Title: PG 44:8

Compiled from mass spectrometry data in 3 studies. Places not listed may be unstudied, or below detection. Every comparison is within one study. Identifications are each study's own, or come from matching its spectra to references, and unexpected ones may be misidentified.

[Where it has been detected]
prostate (Homo sapiens)  1 study
distal colon (Rattus norvegicus)  1 study
colon (Rattus norvegicus)  1 study
intestinal neoplasm (Rattus norvegicus)  1 study

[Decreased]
fish oil vs control — colon of rats — 9-fold (n=3)
fish oil vs no fish oil, both with AOM — colon of rats — 8.2-fold (n=3)
fish oil vs no fish oil, without tumor — distal colon of rats — 9-fold (n=3)
fish oil vs no fish oil, with tumor — distal colon of rats — 7.4-fold (n=3)